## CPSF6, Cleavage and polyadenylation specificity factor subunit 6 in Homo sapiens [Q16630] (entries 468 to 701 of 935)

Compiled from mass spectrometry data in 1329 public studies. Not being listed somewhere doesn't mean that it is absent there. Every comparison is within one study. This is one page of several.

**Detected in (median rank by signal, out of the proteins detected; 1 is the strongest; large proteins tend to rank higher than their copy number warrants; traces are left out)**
BT-549 cells — #1300 of 5900 (4 studies, 820 to 1800)
A549 cells (Homo sapiens with Influenza A virus) — #1500 of 7100 (4 studies, 1100 to 2400)
liver metastasis — #1500 of 7000 (1 study)
MDA-MB-231 cells — #1100 of 4300 (38 studies, middle half 920 to 1400)
KURAMOCHI cells — #1200 of 5100 (1 study)
PNT1A cells — #1300 of 5300 (1 study)
pericytes — #1400 of 6500 (1 study)
skeletal muscle organoids — #530 of 920 (1 study)
MDA-MB-435 cells — #790 of 2000 (1 study)
SK-HEP-1 cells — #1100 of 3600 (1 study)
MDA-MB-468 cells — #1300 of 5600 (5 studies, 1100 to 1400)
HSC-6 cells — #1000 of 3200 (1 study)
IMR-90 cells — #1500 of 7500 (1 study)
Caki-2 cells — #1000 of 3300 (1 study)
JSQ-3 cells — #1000 of 3300 (1 study)
giant cell tumor of bone cells — #1500 of 7000 (1 study)
stem cell-derived cardiomyocyte aggregates — #1100 of 4000 (1 study)
entorhinal cortex — #1200 of 4800 (1 study)
OE19 cells — #1000 of 3200 (1 study)
AsPC-1 cells — #1100 of 4000 (3 studies, 1100 to 1200)
MRC-5 cells — #1200 of 4700 (2 studies, 1200 to 1300)
keratinocytes — #1100 of 4100 (6 studies, 660 to 1600)
kidney tubular epithelial cells — #1700 of 9200 (1 study)
451Lu cells — #1100 of 4000 (1 study)
OVCAR-8 cells — #1400 of 6000 (3 studies, 500 to 1400)
KGN cells — #1200 of 4100 (3 studies, 750 to 2100)
dermal fibroblasts — #1300 of 5000 (9 studies, middle half 1200 to 1800)
fibroblasts (Homo sapiens with Human betaherpesvirus 5) — #1500 of 6900 (1 study)
amniotic fluid cells — #940 of 2700 (1 study)
H4 cells — #1300 of 5100 (1 study)
oral squamous cell carcinoma — #1200 of 4600 (1 study)
pancreatic duct-like organoids — #1300 of 5200 (2 studies, 1100 to 1500)
QH cells — #1100 of 3500 (1 study)
fibroblasts — #1400 of 5700 (6 studies, 700 to 2100)
MO3.13 cells — #750 of 1700 (4 studies, 610 to 980)
OV231 cells — #1600 of 7200 (1 study)
UPMD2 cells — #1000 of 3200 (1 study)
striatum — #530 of 840 (1 study)
THP-1 cells (Homo sapiens with Mycobacterium marinum) — #1000 of 3100 (1 study)
A-498 cells — #1300 of 5300 (2 studies, 1100 to 1600)
osteosarcoma cells — #1600 of 7100 (1 study)
esophagus — #1300 of 4600 (4 studies, 360 to 2900)
LUHMES cells — #1300 of 4700 (2 studies, 730 to 1800)
NCI-H2030 cells — #1400 of 5600 (2 studies, 1200 to 1600)
cervical squamous cell carcinoma cells — #1500 of 6300 (1 study)
UPMM3 cells — #1100 of 3200 (1 study)
granulosa cells — #1200 of 4000 (4 studies, 1100 to 1600)
GAMG cells — #1600 of 7000 (2 studies, 1200 to 1900)
EGI-1 cells — #1400 of 5800 (1 study)
HLE-B3 cells — #1300 of 4600 (1 study)
iPSC-derived astrocytes (Homo sapiens with JC polyomavirus) — #1600 of 7600 (1 study)
Huh7 cells (Homo sapiens with Zika virus) — #800 of 1800 (1 study)
AML blasts — #1400 of 5800 (2 studies, 580 to 2300)
urothelial cells (Homo sapiens with BK polyomavirus) — #1600 of 7500 (1 study)
placenta — #760 of 1600 (1 study)
astrocytes — #1200 of 4000 (2 studies, 960 to 1400)
HaCaT cells — #960 of 2500 (9 studies, middle half 780 to 1000)
colon organoids — #1100 of 3300 (3 studies, 540 to 1200)
SUIT-2 cells — #920 of 2300 (2 studies, 790 to 1000)
CD8+ T cells — #980 of 2600 (3 studies, 700 to 1200)
HepaRG cells — #900 of 2200 (3 studies, 890 to 1300)
ECRF24 cells — #1100 of 3300 (1 study)
epidermal keratinocytes — #1100 of 3400 (2 studies, 880 to 1400)
pancreatic tumor — #1700 of 7600 (3 studies, 1000 to 2000)
HepAD38 cells — #1300 of 4400 (1 study)
prostate — #1300 of 4700 (2 studies, 1100 to 1500)
A549-hACE2 cells (Homo sapiens with Severe acute respiratory syndrome coronavirus 2) — #1600 of 6700 (1 study)
internal thoracic artery endothelial cells — #1100 of 3000 (1 study)
iPSC-derived microglia — #1600 of 6700 (2 studies, 1200 to 2000)
BxPC-3 cells — #1100 of 3300 (3 studies)
myotubes — #1100 of 3500 (2 studies, 860 to 1400)
UM-UC-3 cells — #1300 of 4100 (2 studies, 1100 to 1400)
bone marrow stromal stem cells — #1200 of 3700 (1 study)
GP2d cells — #1500 of 6200 (1 study)
monocytes — #1100 of 3000 (3 studies, 880 to 1100)
RC-K8 cells — #1700 of 7800 (1 study)
organotypic epidermis — #1600 of 6700 (1 study)
bronchial epithelial cells — #1200 of 3700 (3 studies, 1100 to 1900)
differentiated SH-SY5Y cells — #710 of 1300 (1 study)
iPSC-derived endothelial cells — #1600 of 6700 (1 study)
ACH-3P cells — #1000 of 2600 (1 study)
small airway — #1000 of 2600 (1 study)
HFFF-TERT fibroblasts — #1600 of 6900 (2 studies, 1400 to 1900)
epidermis — #980 of 2400 (2 studies, 970 to 1000)
fibroblasts (Homo sapiens with Murine respirovirus) — #1700 of 7300 (1 study)
pelvis — #1500 of 5400 (1 study)
fibroblasts (Homo sapiens with human cytomegalovirus) — #1600 of 6600 (1 study)
RT-112 cells — #1000 of 2600 (2 studies, 660 to 1400)
HFFF-TERT fibroblasts (Homo sapiens with Vaccinia virus) — #1700 of 6900 (2 studies, 1400 to 1900)
skin fibroblasts — #1300 of 4100 (9 studies, middle half 1100 to 1800)
glioblastoma stem cells — #1100 of 2900 (2 studies, 800 to 1400)
HFE cells — #820 of 1700 (1 study)
U-87 MG cells — #1500 of 5200 (4 studies, 820 to 1800)
ARPE-19 cells — #1700 of 6600 (2 studies, 1400 to 1900)
A549-hACE2 cells — #1700 of 6700 (1 study)
VM-Cub-1 cells — #1000 of 2400 (1 study)
HBEC3-KT cells — #1400 of 4600 (1 study)
BPH1 cells — #810 of 1600 (1 study)
hepatic stellate cells — #1600 of 6400 (1 study)
RPTEC/TERT1 cells — #1200 of 3300 (2 studies, 990 to 1400)
dermal lymphatic endothelial cells — #1400 of 4600 (1 study)
WM-266-4 cells — #1000 of 2500 (1 study)
placenta barrier model — #1700 of 7000 (1 study)
blastocyst — #1600 of 5800 (1 study)
BT-20 cells — #1600 of 6000 (2 studies, 1000 to 2200)
LGG275 astrocytoma cells — #1500 of 5300 (1 study)
Huh7 cells (Homo sapiens with Dengue virus) — #880 of 1800 (1 study)
olfactory mucosa — #1200 of 3300 (1 study)
PL45 cells — #1000 of 2500 (1 study)
SW480 and SW620 cells — #1300 of 3700 (1 study)
bladder cancer cell lines — #1500 of 4900 (1 study)
OMM2.5 cells — #1200 of 3400 (1 study)
cartilage chondrocytes — #1200 of 3100 (1 study)
HPAF-II cells — #1100 of 2700 (3 studies, 1100 to 1200)
UMRC-2 cells — #1000 of 2400 (1 study)
LNCaP-abl cells — #920 of 1900 (1 study)
lymphoblastoid cells — #1300 of 3600 (2 studies, 1100 to 1500)
CaOV3 cells — #1500 of 5000 (1 study)
N/TERT keratinocytes — #1500 of 4700 (1 study)
cholangiocytes — #1800 of 7500 (1 study)
Huh7 cells (Homo sapiens with Poliovirus) — #900 of 1800 (1 study)
lung airway cells — #820 of 1500 (1 study)
bone marrow mesenchymal stromal cells — #1500 of 4800 (2 studies, 1200 to 1700)
SK-MEL-239 cells — #1500 of 4700 (1 study)
microglia — #1800 of 7200 (1 study)
iPSC-derived retinal pigment epithelium — #1900 of 7600 (1 study)
HPDE cells — #1100 of 2500 (1 study)
peripheral blood mononuclear cells — #1700 of 5900 (5 studies, 600 to 2100)
HFFF-TERT fibroblasts (Homo sapiens with human cytomegalovirus) — #1600 of 5800 (1 study)
H1688 cells — #1000 of 2200 (1 study)
synovial fibroblasts — #1400 of 4100 (2 studies, 1000 to 1800)
Hs 766T cells — #1100 of 2400 (2 studies, 950 to 1200)
lung — #1300 of 3400 (9 studies, middle half 880 to 1700)
exocrine pancreas — #1700 of 5800 (2 studies, 1600 to 1700)
colon — #1400 of 4400 (7 studies, 980 to 2200)
endothelial cells — #1400 of 4300 (1 study)
cultured adipocytes — #1700 of 6000 (1 study)
Purkinje cells — #1300 of 3400 (1 study)
RMG-1 cells — #1100 of 2500 (1 study)
honeycomb cyst airway — #1300 of 3500 (1 study)
vertebra — #1700 of 5700 (1 study)
UPMM2 cells — #1200 of 3000 (1 study)
podocytes — #1200 of 2700 (2 studies, 980 to 1300)
HGEK-16 gingival keratinocytes — #1200 of 3100 (1 study)
Capan-2 cells — #1100 of 2400 (3 studies, 860 to 1300)
PEO1 cells — #1800 of 6300 (1 study)
Patu-T cells — #1200 of 2800 (1 study)
monocyte-derived macrophages — #1700 of 5700 (7 studies, 1300 to 2200)
trophectoderm stem cells — #1200 of 3000 (1 study)
differentiated neural progenitor cells — #1700 of 5900 (1 study)
circulating osteoprogenitor cells — #1200 of 2900 (1 study)
colorectal tumor — #1400 of 4000 (5 studies, 910 to 1500)
aortic smooth muscle cells — #1600 of 5300 (1 study)
articular chondrocytes — #1900 of 7200 (1 study)
kidney — #1200 of 3000 (5 studies, 1200 to 2700)
CHLA-266 cells — #1200 of 2700 (1 study)
prefrontal cortex — #2100 of 8500 (1 study)
HGEK-16 gingival keratinocytes (Homo sapiens with Aggregatibacter aphrophilus) — #1300 of 3300 (1 study)
SiHa cells (Homo sapiens with Human papillomavirus type 16) — #1400 of 3900 (1 study)
PC-3 and PC-3M cells — #1200 of 2600 (1 study)
bone marrow plasma cells — #1600 of 4900 (2 studies, 1000 to 2300)
white matter — #1900 of 6900 (1 study)
olfactory neuroepithelial cells — #1300 of 2900 (1 study)
HCCLM3 cells — #1800 of 5800 (1 study)
dental pulp stem cells — #1500 of 4400 (1 study)
blood neutrophils — #1500 of 4000 (7 studies, 1100 to 2200)
HFFF2 cells (Homo sapiens with Human betaherpesvirus 5) — #2000 of 6800 (1 study)
urinary bladder — #1300 of 3100 (2 studies, 920 to 1700)
3D bone model — #1400 of 3300 (1 study)
head and neck squamous cell carcinoma tumor — #2300 of 9200 (1 study)
cancer cell lines — #2000 of 6900 (2 studies, 1500 to 2500)
NCI-H838 cells — #1300 of 3100 (1 study)
pancreas — #1400 of 3600 (6 studies, 620 to 1700)
CuFi-5 cells — #1500 of 3700 (1 study)
colon mucosa — #1500 of 3700 (4 studies, 1400 to 1600)
CFPAC-1 cells — #1100 of 2200 (2 studies, 950 to 1300)
bronchial epithelial cells (Homo sapiens with Severe acute respiratory syndrome coronavirus 2) — #1800 of 5400 (1 study)
meibomian gland carcinoma cells — #1500 of 3800 (1 study)
ileum — #1400 of 3500 (1 study)
epithelial cells — #1300 of 2900 (1 study)
skin organoid epidermis — #2100 of 7100 (1 study)
thyroid gland — #1600 of 4100 (2 studies, 1400 to 1700)
frontal cortex — #1800 of 5500 (2 studies, 1600 to 2100)
HGEK-16 gingival keratinocytes (Homo sapiens with Aggregatibacter aphrophilus with Aggregatibacter actinomycetemcomitans) — #1400 of 3300 (1 study)
midbrain organoids — #1600 of 4400 (2 studies, 1100 to 2200)
lung tumor — #1700 of 4700 (5 studies, 1300 to 1900)
HGEK-16 gingival keratinocytes (Homo sapiens with Aggregatibacter actinomycetemcomitans) — #1400 of 3300 (1 study)
valve interstitial cells — #2200 of 7600 (1 study)
skin mast cells — #1400 of 2900 (1 study)
ovarian clear cell carcinoma cells — #2000 of 6100 (1 study)
ascending colon — #1200 of 2300 (1 study)
intestinal organoid monolayers (Homo sapiens with microbial community) — #2000 of 6300 (1 study)
kidney cortex — #1500 of 3600 (2 studies, 640 to 2400)
stem cell-derived cerebral organoids — #1900 of 5600 (1 study)
cancer-associated fibroblasts — #2100 of 6700 (2 studies, 1200 to 3000)
myoblasts — #1300 of 2700 (2 studies, 940 to 1700)
craniopharyngioma — #1500 of 3600 (1 study)
kidney tubulointerstitium — #2100 of 6800 (1 study)
TIG-3 cells — #2100 of 6700 (1 study)
adipose tissue mast cells — #1400 of 3000 (1 study)
MDA-MB-415 cells — #1700 of 4000 (1 study)
osteoblasts — #2200 of 7100 (1 study)
primary hepatocytes — #1900 of 5400 (2 studies, 1500 to 2300)
bronchial epithelial cells (Homo sapiens with Severe acute respiratory syndrome-related coronavirus) — #1900 of 5400 (1 study)
HFFF2 cells — #2200 of 6700 (1 study)
bone marrow mesenchymal stem cells — #2000 of 5500 (2 studies, 1900 to 2000)
gingival fibroblasts (Homo sapiens with Human alphaherpesvirus 1) — #1900 of 5200 (1 study)
intracellular in epithelial cells (Pseudomonas aeruginosa with Homo sapiens) — #1700 of 4200 (1 study)
HCA2 fibroblasts — #1200 of 2000 (1 study)
786-O cells — #1200 of 2200 (1 study)
mesenchymal stem cells — #1900 of 4800 (4 studies, 1200 to 3100)
monocyte-derived dendritic cells — #1200 of 2100 (1 study)
bone marrow mesenchymal progenitor cells — #1600 of 3500 (1 study)
skin — #1600 of 3600 (8 studies, middle half 1200 to 1700)
pancreatic stellate cells — #1800 of 4200 (1 study)
triple-negative breast cancer cells — #1300 of 2300 (1 study)
intestine — #1400 of 2600 (1 study)
epithelium overlying fibroblastic foci — #1400 of 2500 (1 study)
cardiac microtissue — #1600 of 3300 (1 study)
synovial membrane — #2300 of 7000 (1 study)
H226 cells — #1600 of 3100 (1 study)
placental villi (Homo sapiens with Zika virus) — #1600 of 3200 (1 study)
stratum corneum — #1700 of 3500 (1 study)
paraganglioma — #1700 of 3500 (1 study)
foreskin fibroblasts — #1600 of 3000 (3 studies, 1500 to 1900)
neutrophils — #1600 of 3100 (4 studies, 980 to 2100)
pancreatic ductal adenocarcinoma xenograft (Homo sapiens with Mus musculus) — #1500 of 2800 (1 study)
urothelial tumor cells — #1800 of 3700 (1 study)
hippocampus — #1900 of 4200 (3 studies, 1800 to 2200)
bronchoalveolar lavage fluid — #1300 of 2000 (1 study)
macrophages — #1800 of 3900 (1 study)
hepatocytes — #1800 of 3500 (7 studies, 1500 to 2200)
prostate tumor orthograft (Homo sapiens with Mus musculus) — #1600 of 3000 (1 study)
CD4+ CAR-T cells — #2100 of 5100 (1 study)